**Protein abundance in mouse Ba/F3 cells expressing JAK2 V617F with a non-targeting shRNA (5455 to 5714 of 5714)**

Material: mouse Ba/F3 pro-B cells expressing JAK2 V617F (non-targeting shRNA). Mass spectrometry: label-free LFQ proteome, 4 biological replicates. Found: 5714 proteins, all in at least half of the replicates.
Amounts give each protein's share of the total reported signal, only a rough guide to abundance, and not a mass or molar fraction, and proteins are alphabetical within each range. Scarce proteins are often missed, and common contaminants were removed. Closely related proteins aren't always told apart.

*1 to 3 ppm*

| gene | description |
| --- | --- |
| Abhd4 | (Lyso)-N-acylphosphatidylethanolamine lipase |
| Abi2 | Abl interactor 2 |
| Adam15 | Disintegrin and metalloproteinase domain-containing protein 15 |
| Adap1 | ArfGAP with dual PH domains 1 |
| Aebp2 | Zinc finger protein AEBP2 |
| Aida | Axin interactor, dorsalization-associated protein |
| Akap11 | A kinase anchor protein 11 |
| Akt3 | RAC-gamma serine/threonine-protein kinase |
| Ankrd27 | Ankyrin repeat domain-containing protein 27 |
| Ankzf1 | tRNA endonuclease ANKZF1 |
| Ap4b1 | AP-4 complex subunit beta-1 |
| Ap5z1 | AP-5 complex subunit zeta-1 |
| Arhgap35 | Rho GTPase-activating protein 35 |
| Arhgef40 | Rho guanine nucleotide exchange factor 40 |
| Arid4a | AT-rich interactive domain-containing protein 4A |
| Arl14ep | ARL14 effector protein |
| Atrip | ATR-interacting protein |
| B4galnt1 | Beta-1,4 N-acetylgalactosaminyltransferase 1 |
| Bcorl1 | BCL-6 corepressor-like protein 1 |
| Bltp2 | Bridge-like lipid transfer protein family member 2 |
| Btbd1 | BTB/POZ domain-containing protein 1 |
| C9orf72 | Guanine nucleotide exchange factor C9orf72 homolog |
| Capn7 | Calpain-7 |
| Casp8ap2 | CASP8-associated protein 2 |
| Cdin1 | CDAN1-interacting nuclease 1 |
| Cenpa | Histone H3-like centromeric protein A |
| Cenpx | Centromere protein X |
| Cep350 | Centrosome-associated protein 350 |
| Cers4 | Ceramide synthase 4 |
| Clk4 | Dual specificity protein kinase CLK4 |
| Coq6 | Ubiquinone biosynthesis monooxygenase COQ6, mitochondrial |
| Cpeb4/Cpeb3/Cpeb2 | Cytoplasmic polyadenylation element-binding protein 4 |
| Cul5 | Cullin-5 |
| Cul7 | Cullin-7 |
| Dcp2 | m7GpppN-mRNA hydrolase |
| Dhrs3 | Short-chain dehydrogenase/reductase 3 |
| Dhx40 | Probable ATP-dependent RNA helicase DHX40 |
| Dnajc15 | DnaJ homolog subfamily C member 15 |
| Efcab14 | EF-hand calcium-binding domain-containing protein 14 |
| Ehbp1 | EH domain-binding protein 1 |
| Epc1 | Enhancer of polycomb homolog 1 |
| F13b | Coagulation factor XIII B chain |
| Fam241a | Uncharacterized protein FAM241A |
| Fars2 | Phenylalanine--tRNA ligase, mitochondrial |
| Fbxw8 | F-box/WD repeat-containing protein 8 |
| Fes | Tyrosine-protein kinase Fes/Fps |
| Fgd2 | FYVE, RhoGEF and PH domain-containing protein 2 |
| Fra10ac1 | Protein FRA10AC1 homolog |
| Gan | Gigaxonin |
| Gdpgp1 | GDP-D-glucose phosphorylase 1 |
| Gen1 | Flap endonuclease GEN homolog 1 |
| Gk5 | Glycerol kinase 5 |
| Gnb1l | Guanine nucleotide-binding protein subunit beta-like protein 1 |
| Gtdc1 | tRNA-queuosine alpha-mannosyltransferase |
| Gvin1 | Interferon-induced very large GTPase 1 |
| Hmg20b | SWI/SNF-related matrix-associated actin-dependent regulator of chromatin subfamily E member 1-related |
| Hscb | Iron-sulfur cluster co-chaperone protein HscB |
| Hycc2 | Hyccin 2 |
| Idua | Alpha-L-iduronidase |
| Ifrd1 | Interferon-related developmental regulator 1 |
| Ikzf1/Ikzf3 | DNA-binding protein Ikaros |
| Irak4 | Interleukin-1 receptor-associated kinase 4 |
| Itpr2 | Inositol 1,4,5-trisphosphate-gated calcium channel ITPR2 |
| Jak3 | Tyrosine-protein kinase JAK3 |
| Jmjd1c | Probable JmjC domain-containing histone demethylation protein 2C |
| Kat2a | Histone acetyltransferase KAT2A |
| Kat5 | Histone acetyltransferase KAT5 |
| Kcnab3 | Voltage-gated potassium channel subunit beta-3 |
| Kdm1b | Lysine-specific histone demethylase 1B |
| Kdm5b | Lysine-specific demethylase 5B |
| Kptn | KICSTOR complex protein kaptin |
| Leng1 | Leukocyte receptor cluster member 1 homolog |
| Lin54 | Protein lin-54 homolog |
| Lrch1 | Leucine-rich repeat and calponin homology domain-containing protein 1 |
| Lrmda | Leucine-rich melanocyte differentiation-associated protein |
| Lrrc8a | Volume-regulated anion channel subunit LRRC8A |
| Lrrc8d | Volume-regulated anion channel subunit LRRC8D |
| Lrsam1 | E3 ubiquitin-protein ligase LRSAM1 |
| Mapkap1 | Target of rapamycin complex 2 subunit MAPKAP1 |
| Mastl | Serine/threonine-protein kinase greatwall |
| Mblac1 | Metallo-beta-lactamase domain-containing protein 1 |
| Mea1 | Male-enhanced antigen 1 |
| Mef2d | Myocyte-specific enhancer factor 2D |
| Melk | Maternal embryonic leucine zipper kinase |
| Mif4gd | MIF4G domain-containing protein |
| Mkrn1 | E3 ubiquitin-protein ligase makorin-1 |
| Mlx | Max-like protein X |
| Mphosph8 | M-phase phosphoprotein 8 |
| Mterf4 | Transcription termination factor 4, mitochondrial |
| Mtfr2 | Mitochondrial fission regulator 2 |
| Mtm1 | Myotubularin |
| Natd1 | Protein NATD1 |
| Nfatc3 | Nuclear factor of activated T-cells, cytoplasmic 3 |
| Nhlrc3 | NHL repeat-containing protein 3 |
| Nlrx1 | NLR family member X1 |
| Nme6 | Nucleoside diphosphate kinase 6 |
| Noct | Nocturnin |
| Nudt7 | Peroxisomal coenzyme A diphosphatase NUDT7 |
| Oxr1 | Oxidation resistance protein 1 |
| Pank3 | Pantothenate kinase 3 |
| Patz1 | POZ (BTB) and AT hook-containing zinc finger 1 |
| Pbxip1 | Pre-B-cell leukemia transcription factor-interacting protein 1 |
| Pcmtd2 | Protein-L-isoaspartate O-methyltransferase domain-containing protein 2 |
| Pde4a | 3',5'-cyclic-AMP phosphodiesterase 4A |
| Pdp1 | [Pyruvate dehydrogenase [acetyl-transferring]]-phosphatase 1, mitochondrial |
| Pex26/Pkdrej | Peroxisome assembly protein 26 |
| Pias4 | E3 SUMO-protein ligase PIAS4 |
| Pip4p1 | Type 1 phosphatidylinositol 4,5-bisphosphate 4-phosphatase |
| Polr3e | DNA-directed RNA polymerase III subunit RPC5 |
| Prkag1 | 5'-AMP-activated protein kinase subunit gamma-1 |
| Ptp4a3 | Protein tyrosine phosphatase type IVA 3 |
| Q5XFZ0 | UPF0711 protein C18orf21 homolog |
| Q8C708 | Transmembrane protein C16orf54 homolog |
| Qsox1 | Sulfhydryl oxidase 1 |
| Rab3d | Ras-related protein Rab-3D |
| Rhbdf2 | Inactive rhomboid protein 2 |
| Rmnd5b | E3 ubiquitin-protein transferase RMND5B |
| Rnf13 | E3 ubiquitin-protein ligase RNF13 |
| Rnf14 | E3 ubiquitin-protein ligase RNF14 |
| Rnpc3 | RNA-binding region-containing protein 3 |
| Rtel1 | Regulator of telomere elongation helicase 1 |
| Rusf1 | RUS family member 1 |
| Scamp1 | Secretory carrier-associated membrane protein 1 |
| Sdf4 | 45 kDa calcium-binding protein |
| Sfxn2 | Sideroflexin-2 |
| Sh2b1 | SH2B adapter protein 1 |
| Sh3bp5l | SH3 domain-binding protein 5-like |
| Six1/Six2 | Homeobox protein SIX1 |
| Slc25a30 | Kidney mitochondrial carrier protein 1 |
| Slc2a8 | Solute carrier family 2, facilitated glucose transporter member 8 |
| Slc35c1 | GDP-fucose transporter 1 |
| Slc38a10 | Solute carrier family 38 member 10 |
| Smpd1 | Sphingomyelin phosphodiesterase |
| Snx8 | Sorting nexin-8 |
| Sppl2b | Signal peptide peptidase-like 2B |
| Ssh3 | Protein phosphatase Slingshot homolog 3 |
| St7 | Suppressor of tumorigenicity 7 protein |
| Stk25 | Serine/threonine-protein kinase 25 |
| Suox | Sulfite oxidase, mitochondrial |
| Taf1a | TATA box-binding protein-associated factor RNA polymerase I subunit A |
| Tasor2 | Protein TASOR 2 |
| Tatdn2 | TatD DNase domain containing 2 |
| Tbc1d10a | TBC1 domain family member 10A |
| Tbc1d17 | TBC1 domain family member 17 |
| Tbc1d2b | TBC1 domain family member 2B |
| Tceanc2 | Transcription elongation factor A N-terminal and central domain-containing protein 2 |
| Tent2 | Poly(A) RNA polymerase GLD2 |
| Tgfbr2 | TGF-beta receptor type-2 |
| Tmem104 | Transmembrane protein 104 |
| Tmem106b | Transmembrane protein 106B |
| Tom1l2 | TOM1-like protein 2 |
| Trim35 | E3 ubiquitin-protein ligase TRIM35 |
| Trmt44 | Probable tRNA (uracil-O(2)-)-methyltransferase |
| Tstd2 | Thiosulfate sulfurtransferase/rhodanese-like domain-containing protein 2 |
| Ttc14 | Tetratricopeptide repeat protein 14 |
| Tti1 | TELO2-interacting protein 1 homolog |
| Ubap1 | Ubiquitin-associated protein 1 |
| Uevld | Ubiquitin-conjugating enzyme E2 variant 3 |
| Usp45 | Ubiquitin carboxyl-terminal hydrolase 45 |
| Usp46/Usp12 | Ubiquitin carboxyl-terminal hydrolase 46 |
| Vps13b | Intermembrane lipid transfer protein VPS13B |
| Vps37c | Vacuolar protein sorting-associated protein 37C |
| Xpc | DNA repair protein complementing XP-C cells homolog |
| Yif1a | Protein YIF1A |
| Yod1 | Ubiquitin thioesterase OTU1 |
| Zeb1 | Zinc finger E-box-binding homeobox 1 |
| Zfp407 | Zinc finger protein 407 |
| Zfx | Zinc finger X-chromosomal protein |
| Znf281 | Zinc finger protein 281 |

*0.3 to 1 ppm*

| symbol | description |
| --- | --- |
| Abcb8 | Mitochondrial potassium channel ATP-binding subunit |
| Adck1 | AarF domain-containing protein kinase 1 |
| Ak1 | Adenylate kinase isoenzyme 1 |
| Ap5m1 | AP-5 complex subunit mu-1 |
| Arhgap28 | Rho GTPase-activating protein 28 |
| Arid1b | AT-rich interactive domain-containing protein 1B |
| Atg13 | Autophagy-related protein 13 |
| Azi2 | 5-azacytidine-induced protein 2 |
| C2cd2l | Phospholipid transfer protein C2CD2L |
| Cab39l | Calcium-binding protein 39-like |
| Camkk2 | Calcium/calmodulin-dependent protein kinase kinase 2 |
| Cant1 | Soluble calcium-activated nucleotidase 1 |
| Cbfa2t2 | Protein CBFA2T2 |
| Ccnd2 | G1/S-specific cyclin-D2 |
| Cenpt | Centromere protein T |
| Cep41 | Centrosomal protein of 41 kDa |
| Cfap298 | Cilia- and flagella-associated protein 298 |
| Chd9 | Chromodomain-helicase-DNA-binding protein 9 |
| Churc1 | Protein Churchill |
| Cir1 | Corepressor interacting with RBPJ 1 |
| Clcn6 | H(+)/Cl(-) exchange transporter 6 |
| Crim1 | Cysteine-rich motor neuron 1 protein |
| Cyth4 | Cytohesin-4 |
| D17h6s53e | Uncharacterized protein C6orf47 homolog |
| Dennd1c | DENN domain-containing protein 1C |
| Dhrs11 | Dehydrogenase/reductase SDR family member 11 |
| Edrf1 | Erythroid differentiation-related factor 1 |
| Eif4e3 | Eukaryotic translation initiation factor 4E type 3 |
| Fhit | Bis(5'-adenosyl)-triphosphatase |
| Gfod1 | Glucose-fructose oxidoreductase domain-containing protein 1 |
| Gorasp1 | Golgi reassembly-stacking protein 1 |
| Gpr89 | Golgi pH regulator |
| Gprasp3 | G protein-coupled receptor associated sorting protein 3 |
| Grb7 | Growth factor receptor-bound protein 7 |
| Hps5 | BLOC-2 complex member HPS5 |
| Kif16b | Kinesin-like protein KIF16B |
| Lnx2 | Ligand of Numb protein X 2 |
| Lsm10 | U7 snRNA-associated Sm-like protein LSm10 |
| Map2k5 | Dual specificity mitogen-activated protein kinase kinase 5 |
| Map2k7 | Dual specificity mitogen-activated protein kinase kinase 7 |
| Mark3/Mark1 | MAP/microtubule affinity-regulating kinase 3 |
| Mier3 | Mesoderm induction early response protein 3 |
| Mrm2 | rRNA methyltransferase 2, mitochondrial |
| Mtmr6 | Phosphatidylinositol-3,5-bisphosphate 3-phosphatase MTMR6 |
| Nckap5l | Nck-associated protein 5-like |
| Nek1 | Serine/threonine-protein kinase Nek1 |
| Nudt15 | Nucleotide triphosphate diphosphatase NUDT15 |
| Pcdhgc3 | Protocadherin gamma-C3 |
| Pik3ca | Phosphatidylinositol 4,5-bisphosphate 3-kinase catalytic subunit alpha isoform |
| Plxnd1 | Plexin-D1 |
| Ppp1r13b | Apoptosis-stimulating of p53 protein 1 |
| Ppp1r13l | RelA-associated inhibitor |
| Q8BGC1 | UPF0489 protein C5orf22 homolog |
| Rab32 | Ras-related protein Rab-32 |
| Rapgef1 | CRK SH3-binding GNRP |
| Rcor2 | REST corepressor 2 |
| Rcor3 | REST corepressor 3 |
| Rfx7 | DNA-binding protein RFX7 |
| Rnf138 | E3 ubiquitin-protein ligase RNF138 |
| Rpap2 | Putative RNA polymerase II subunit B1 CTD phosphatase Rpap2 |
| Slc20a2 | Sodium-dependent phosphate transporter 2 |
| Slc25a28 | Mitoferrin-2 |
| Slc43a3 | Equilibrative nucleobase transporter 1 |
| Slfn2 | Schlafen family member 2 |
| Smcr8 | Guanine nucleotide exchange protein SMCR8 |
| Smurf2 | E3 ubiquitin-protein ligase SMURF2 |
| Snx15 | Sorting nexin-15 |
| Spg11 | Spatacsin |
| Spice1 | Spindle and centriole-associated protein 1 |
| Spop | Speckle-type POZ protein |
| Stard3 | StAR-related lipid transfer protein 3 |
| Supt20h | Transcription factor SPT20 homolog |
| Taf1d | TATA box-binding protein-associated factor RNA polymerase I subunit D |
| Tbc1d7 | TBC1 domain family member 7 |
| Tbpl1 | TATA box-binding protein-like 1 |
| Tgfbrap1 | Transforming growth factor-beta receptor-associated protein 1 |
| Tmed8 | Protein TMED8 |
| Tmem126a | Transmembrane protein 126A |
| Tnfaip8l2 | Tumor necrosis factor alpha-induced protein 8-like protein 2 |
| Tomm40l | Mitochondrial import receptor subunit TOM40B |
| Topors | E3 ubiquitin-protein ligase Topors |
| Traf5 | TNF receptor-associated factor 5 |
| Tstd3 | Thiosulfate sulfurtransferase/rhodanese-like domain-containing protein 3 |
| Ttf1 | Transcription termination factor 1 |
| Vhl | von Hippel-Lindau disease tumor suppressor |
| Zcchc9 | Zinc finger CCHC domain-containing protein 9 |
| Zfp2 | Zinc finger protein ZFP2 |

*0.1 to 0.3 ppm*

| gene | protein |
| --- | --- |
| Ankrd49 | Ankyrin repeat domain-containing protein 49 |
| Dpy19l1 | Protein C-mannosyl-transferase DPY19L1 |
| Mex3d/Mex3c/Mex3b | RNA-binding protein MEX3D |
| Syngr2 | Synaptogyrin-2 |